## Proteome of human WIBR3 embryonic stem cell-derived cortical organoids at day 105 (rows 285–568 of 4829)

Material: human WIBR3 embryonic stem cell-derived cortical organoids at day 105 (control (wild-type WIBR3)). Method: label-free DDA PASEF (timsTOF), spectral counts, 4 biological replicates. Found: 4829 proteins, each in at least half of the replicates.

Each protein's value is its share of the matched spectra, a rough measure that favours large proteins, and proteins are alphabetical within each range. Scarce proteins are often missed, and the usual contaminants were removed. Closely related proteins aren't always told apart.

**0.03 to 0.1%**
  ABAT, 4-aminobutyrate aminotransferase, mitochondrial
  ABCD3, ATP-binding cassette sub-family D member 3
  ABCF1, ATP-binding cassette sub-family F member 1
  ACADVL, Very long-chain specific acyl-CoA dehydrogenase, mitochondrial
  ACTR1A, Alpha-centractin
  ACTR2, Actin-related protein 2
  ACTR3, Actin-related protein 3
  ADAR, Double-stranded RNA-specific adenosine deaminase
  ADD3, Gamma-adducin
  AGL, Glycogen debranching enzyme
  AHCY, Adenosylhomocysteinase
  AIFM1, Apoptosis-inducing factor 1, mitochondrial
  AK1, Adenylate kinase isoenzyme 1
  AKR1A1, Aldo-keto reductase family 1 member A1
  ALDH1A1, Aldehyde dehydrogenase 1A1
  ALDH1L1, Cytosolic 10-formyltetrahydrofolate dehydrogenase
  ALDH2, Aldehyde dehydrogenase, mitochondrial
  ALDH6A1, Methylmalonate-semialdehyde/malonate-semialdehyde dehydrogenase [acylating], mitochondrial
  ALDH7A1, Alpha-aminoadipic semialdehyde dehydrogenase
  ALDH9A1, 4-trimethylaminobutyraldehyde dehydrogenase
  AMPH, Amphiphysin
  ANKFY1, Rabankyrin-5
  AP1M1, AP-1 complex subunit mu-1
  APMAP, Adipocyte plasma membrane-associated protein
  ARPC2, Actin-related protein 2/3 complex subunit 2
  ATP1A3, Sodium/potassium-transporting ATPase subunit alpha-3
  ATP5PB, ATP synthase peripheral stalk subunit b, mitochondrial
  ATP5PO, ATP synthase peripheral stalk subunit OSCP, mitochondrial
  ATP6V0A1, V-type proton ATPase 116 kDa subunit a 1
  ATP6V1B2, V-type proton ATPase subunit B, brain isoform
  ATP6V1C1, V-type proton ATPase subunit C 1
  BCAP31, B-cell receptor-associated protein 31
  BCLAF1, Bcl-2-associated transcription factor 1
  C4A, Complement C4-A
  CACNA2D1, Voltage-dependent calcium channel subunit alpha-2/delta-1
  CAD, Multifunctional protein CAD
  CALM1, Calmodulin-1
  CAPN1, Calpain-1 catalytic subunit
  CAPZA1, F-actin-capping protein subunit alpha-1
  CARS1, Cysteine--tRNA ligase, cytoplasmic
  CASK, Peripheral plasma membrane protein CASK
  CCT6A, T-complex protein 1 subunit zeta
  CDC42BPB, Serine/threonine-protein kinase MRCK beta
  CDC5L, Cell division cycle 5-like protein
  CLASP1, CLIP-associating protein 1
  CNDP2, Cytosolic non-specific dipeptidase
  CNN3, Calponin-3
  CNP, 2',3'-cyclic-nucleotide 3'-phosphodiesterase
  COPB1, Coatomer subunit beta
  COPB2, Coatomer subunit beta'
  COPS4, COP9 signalosome complex subunit 4
  CRABP1, Cellular retinoic acid-binding protein 1
  CS, Citrate synthase, mitochondrial
  CSDE1, Cold shock domain-containing protein E1
  CTNNA1, Catenin alpha-1
  CTNND1, Catenin delta-1
  CTTN, Src substrate cortactin
  CUL3, Cullin-3
  CUL4B, Cullin-4B
  DCTN2, Dynactin subunit 2
  DCX, Neuronal migration protein doublecortin
  DDAH1, N(G),N(G)-dimethylarginine dimethylaminohydrolase 1
  DDX39B, Spliceosome RNA helicase DDX39B
  DDX3X, ATP-dependent RNA helicase DDX3X
  DDX46, Probable ATP-dependent RNA helicase DDX46
  DDX5, Probable ATP-dependent RNA helicase DDX5
  DDX6, Probable ATP-dependent RNA helicase DDX6
  DEK, Protein DEK
  DHX15, ATP-dependent RNA helicase DHX15
  DHX30, ATP-dependent RNA helicase DHX30
  DIP2B, Disco-interacting protein 2 homolog B
  DMD, Dystrophin
  DNAJC13, DnaJ homolog subfamily C member 13
  DPP3, Dipeptidyl peptidase 3
  DPYSL4, Dihydropyrimidinase-related protein 4
  DYNC1I2, Cytoplasmic dynein 1 intermediate chain 2
  DYNC1LI1, Cytoplasmic dynein 1 light intermediate chain 1
  DYNC1LI2, Cytoplasmic dynein 1 light intermediate chain 2
  ECHS1, Enoyl-CoA hydratase, mitochondrial
  EHD1, EH domain-containing protein 1
  EIF3C, Eukaryotic translation initiation factor 3 subunit C
  EIF3E, Eukaryotic translation initiation factor 3 subunit E
  EIF3L, Eukaryotic translation initiation factor 3 subunit L
  EIF4A1, Eukaryotic initiation factor 4A-I
  EIF4A2, Eukaryotic initiation factor 4A-II
  EIF5B, Eukaryotic translation initiation factor 5B
  ENAH, Protein enabled homolog
  EPB41L1, Band 4.1-like protein 1
  EPB41L2, Band 4.1-like protein 2
  EPS15L1, Epidermal growth factor receptor substrate 15-like 1
  ERLIN2, Erlin-2
  EXOC4, Exocyst complex component 4
  FERMT2, Fermitin family homolog 2
  FH, Fumarate hydratase, mitochondrial
  FLOT1, Flotillin-1
  GARS1, Glycine--tRNA ligase
  GDI1, Rab GDP dissociation inhibitor alpha
  GMPS, GMP synthase [glutamine-hydrolyzing]
  GNAO1, Guanine nucleotide-binding protein G(o) subunit alpha
  GOT1, Aspartate aminotransferase, cytoplasmic
  GOT2, Aspartate aminotransferase, mitochondrial
  GRIPAP1, GRIP1-associated protein 1
  GSTP1, Glutathione S-transferase P
  H1-10, Histone H1.10
  H1-5, Histone H1.5
  H2BC12, Histone H2B type 1-K
  HCFC1, Host cell factor 1
  HDGF, Hepatoma-derived growth factor
  HMGB1, High mobility group protein B1
  HNRNPA1, Heterogeneous nuclear ribonucleoprotein A1
  HNRNPA3, Heterogeneous nuclear ribonucleoprotein A3
  HNRNPDL, Heterogeneous nuclear ribonucleoprotein D-like
  HSPA12A, Heat shock 70 kDa protein 12A
  HSPB1, Heat shock protein beta-1
  HSPE1, 10 kDa heat shock protein, mitochondrial
  IARS2, Isoleucine--tRNA ligase, mitochondrial
  IDH2, Isocitrate dehydrogenase [NADP], mitochondrial
  IGSF3, Immunoglobulin superfamily member 3
  ILF2, Interleukin enhancer-binding factor 2
  IMPDH2, Inosine-5'-monophosphate dehydrogenase 2
  IPO7, Importin-7
  IPO9, Importin-9
  ITSN1, Intersectin-1
  KHDRBS1, KH domain-containing, RNA-binding, signal transduction-associated protein 1
  KHSRP, Far upstream element-binding protein 2
  KIF21A, Kinesin-like protein KIF21A
  KLC1, Kinesin light chain 1
  KRT8, Keratin, type II cytoskeletal 8
  LASP1, LIM and SH3 domain protein 1
  LETM1, Mitochondrial proton/calcium exchanger protein
  LRRC40, Leucine-rich repeat-containing protein 40
  LRRC47, Leucine-rich repeat-containing protein 47
  LTA4H, Leukotriene A-4 hydrolase
  MACROH2A2, Core histone macro-H2A.2
  MAGED2, Melanoma-associated antigen D2
  MAPK1, Mitogen-activated protein kinase 1
  MAPRE1, Microtubule-associated protein RP/EB family member 1
  MARS1, Methionine--tRNA ligase, cytoplasmic
  MCM3, DNA replication licensing factor MCM3
  MCM6, DNA replication licensing factor MCM6
  ME2, NAD-dependent malic enzyme, mitochondrial
  MOGS, Mannosyl-oligosaccharide glucosidase
  MSH6, DNA mismatch repair protein Msh6
  MYEF2, Myelin expression factor 2
  MYO6, Unconventional myosin-VI
  NAGK, N-acetyl-D-glucosamine kinase
  NAP1L4, Nucleosome assembly protein 1-like 4
  NAPA, Alpha-soluble NSF attachment protein
  NAV1, Neuron navigator 1
  NRCAM, Neuronal cell adhesion molecule
  NSFL1C, NSFL1 cofactor p47
  NUCB1, Nucleobindin-1
  NUP155, Nuclear pore complex protein Nup155
  NUP205, Nuclear pore complex protein Nup205
  NUP214, Nuclear pore complex protein Nup214
  OGDH, 2-oxoglutarate dehydrogenase complex component E1
  P4HA1, Prolyl 4-hydroxylase subunit alpha-1
  PA2G4, Proliferation-associated protein 2G4
  PACS1, Phosphofurin acidic cluster sorting protein 1
  PAFAH1B1, Platelet-activating factor acetylhydrolase IB subunit beta
  PAICS, Bifunctional phosphoribosylaminoimidazole carboxylase/phosphoribosylaminoimidazole succinocarboxamide synthetase
  PAK2, Serine/threonine-protein kinase PAK 2
  PARK7, Parkinson disease protein 7
  PCCA, Propionyl-CoA carboxylase alpha chain, mitochondrial
  PCYOX1, Prenylcysteine oxidase 1
  PDS5B, Sister chromatid cohesion protein PDS5 homolog B
  PFKM, ATP-dependent 6-phosphofructokinase, muscle type
  PGM2, Phosphopentomutase
  PHB1, Prohibitin 1
  PHB2, Prohibitin-2
  PHGDH, D-3-phosphoglycerate dehydrogenase
  PITPNA, Phosphatidylinositol transfer protein alpha isoform
  PLAA, Phospholipase A-2-activating protein
  PLIN3, Perilipin-3
  PLS3, Plastin-3
  PLXNB2, Plexin-B2
  POLR2B, DNA-directed RNA polymerase II subunit RPB2
  PPIB, Peptidyl-prolyl cis-trans isomerase B
  PPP1R7, Protein phosphatase 1 regulatory subunit 7
  PPP2R1A, Serine/threonine-protein phosphatase 2A 65 kDa regulatory subunit A alpha isoform
  PRDX1, Peroxiredoxin-1
  PRDX6, Peroxiredoxin-6
  PREP, Prolyl endopeptidase
  PREX1, Phosphatidylinositol 3,4,5-trisphosphate-dependent Rac exchanger 1 protein
  PRKAR2A, cAMP-dependent protein kinase type II-alpha regulatory subunit
  PRKCSH, Glucosidase 2 subunit beta
  PSAT1, Phosphoserine aminotransferase
  PSIP1, PC4 and SFRS1-interacting protein
  PSMA7, Proteasome subunit alpha type-7
  PSMC6, 26S proteasome regulatory subunit 10B
  PSMD11, 26S proteasome non-ATPase regulatory subunit 11
  PSMD12, 26S proteasome non-ATPase regulatory subunit 12
  PSMD13, 26S proteasome non-ATPase regulatory subunit 13
  PSMD6, 26S proteasome non-ATPase regulatory subunit 6
  PSME1, Proteasome activator complex subunit 1
  PTBP2, Polypyrimidine tract-binding protein 2
  PTPN11, Tyrosine-protein phosphatase non-receptor type 11
  PTPN23, Tyrosine-protein phosphatase non-receptor type 23
  PTPRZ1, Receptor-type tyrosine-protein phosphatase zeta
  PYGL, Glycogen phosphorylase, liver form
  RAB1A, Ras-related protein Rab-1A
  RAB7A, Ras-related protein Rab-7a
  RARS1, Arginine--tRNA ligase, cytoplasmic
  RBM14, RNA-binding protein 14
  RBMX, RNA-binding motif protein, X chromosome
  RPL3, Large ribosomal subunit protein uL3
  RPL4, Large ribosomal subunit protein uL4
  RPL6, Large ribosomal subunit protein eL6
  RPN2, Dolichyl-diphosphooligosaccharide--protein glycosyltransferase subunit 2
  RPS3, Small ribosomal subunit protein uS3
  RPS3A, Small ribosomal subunit protein eS1
  RPS4X, Small ribosomal subunit protein eS4, X isoform
  SAFB, Scaffold attachment factor B1
  SART3, Spliceosome associated factor 3, U4/U6 recycling protein
  SCP2, Sterol carrier protein 2
  SCRN1, Secernin-1
  SEC23A, Protein transport protein Sec23A
  SEC31A, Protein transport protein Sec31A
  SEPTIN11, Septin-11
  SEPTIN3, Neuronal-specific septin-3
  SEPTIN9, Septin-9
  SERBP1, SERPINE1 mRNA-binding protein 1
  SERPINH1, Serpin H1
  SF3A1, Splicing factor 3A subunit 1
  SFXN1, Sideroflexin-1
  SHMT2, Serine hydroxymethyltransferase, mitochondrial
  SKIC3, Superkiller complex protein 3
  SLC25A11, Mitochondrial 2-oxoglutarate/malate carrier protein
  SLC25A12, Electrogenic aspartate/glutamate antiporter SLC25A12, mitochondrial
  SLC25A3, Solute carrier family 25 member 3
  SMARCA4, SWI/SNF-related matrix-associated actin-dependent regulator of chromatin subfamily A member 4
  SMARCA5, SWI/SNF-related matrix-associated actin-dependent regulator of chromatin subfamily A member 5
  SMARCC2, SWI/SNF complex subunit SMARCC2
  SNX2, Sorting nexin-2
  SPAG9, C-Jun-amino-terminal kinase-interacting protein 4
  SRP68, Signal recognition particle subunit SRP68
  SRRM2, Serine/arginine repetitive matrix protein 2
  SRRT, Serrate RNA effector molecule homolog
  SSRP1, FACT complex subunit SSRP1
  STAT1, Signal transducer and activator of transcription 1-alpha/beta
  STAT3, Signal transducer and activator of transcription 3
  STRAP, Serine-threonine kinase receptor-associated protein
  SUGP2, SURP and G-patch domain-containing protein 2
  SUGT1, Protein SGT1 homolog
  SUPT16H, FACT complex subunit SPT16
  SYN1, Synapsin-1
  SYNCRIP, Heterogeneous nuclear ribonucleoprotein Q
  TAGLN2, Transgelin-2
  TALDO1, Transaldolase
  TARS1, Threonine--tRNA ligase 1, cytoplasmic
  TBCA, Tubulin-specific chaperone A
  TBCD, Tubulin-specific chaperone D
  THRAP3, Thyroid hormone receptor-associated protein 3
  TJP1, Tight junction protein 1
  TMPO, Lamina-associated polypeptide 2, isoforms beta/gamma
  TNKS1BP1, 182 kDa tankyrase-1-binding protein
  TNPO1, Transportin-1
  TOP1, DNA topoisomerase 1
  TPM3, Tropomyosin alpha-3 chain
  TPP2, Tripeptidyl-peptidase 2
  TRAP1, Heat shock protein 75 kDa, mitochondrial
  TRIM2, Tripartite motif-containing protein 2
  TRIO, Triple functional domain protein
  TUBB3, Tubulin beta-3 chain
  TXNRD1, Thioredoxin reductase 1, cytoplasmic
  UBA2, SUMO-activating enzyme subunit 2
  UBA6, Ubiquitin-like modifier-activating enzyme 6
  UBQLN2, Ubiquilin-2
  UGP2, UTP--glucose-1-phosphate uridylyltransferase
  USP47, Ubiquitin carboxyl-terminal hydrolase 47
  USP7, Ubiquitin carboxyl-terminal hydrolase 7
  VAPA, Vesicle-associated membrane protein-associated protein A
  VARS1, Valine--tRNA ligase
  VPS35, Vacuolar protein sorting-associated protein 35
  VWA5A, von Willebrand factor A domain-containing protein 5A
  WASHC2C, WASH complex subunit 2C
  WDR44, WD repeat-containing protein 44
  XPNPEP1, Xaa-Pro aminopeptidase 1
  XPO7, Exportin-7
  YARS1, Tyrosine--tRNA ligase, cytoplasmic
  YLPM1, YLP motif-containing protein 1
  YWHAG, 14-3-3 protein gamma
  YWHAQ, 14-3-3 protein theta
  ZNF638, Zinc finger protein 638